== Gamma-aminobutyric acid receptor subunit pi (GABRP), Homo sapiens ==

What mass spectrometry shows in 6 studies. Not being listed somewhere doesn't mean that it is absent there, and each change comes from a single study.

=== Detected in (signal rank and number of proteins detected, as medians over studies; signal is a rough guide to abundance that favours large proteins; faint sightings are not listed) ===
  Calu-3 cells (Homo sapiens with Severe acute respiratory syndrome coronavirus 2): rank 2600 of 7400 (3 studies, 2500 to 5100)

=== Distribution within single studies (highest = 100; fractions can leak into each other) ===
  HCC2157 cells 100, HCC1599 cells 60, SUM185PE cells 19, MDA-MB-453 cells 19, down to BT-549 cells 16

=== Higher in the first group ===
  embryoid body differentiation vs undifferentiated stem cells, in embryoid bodies differentiated from human HS980 embryonic stem cells vs human HS980 embryonic stem cells: 3.4x (n=3)

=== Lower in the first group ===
  SARS-CoV-2 infection (24 h) vs mock, in human Calu-3 cells: 2.7x (n=3)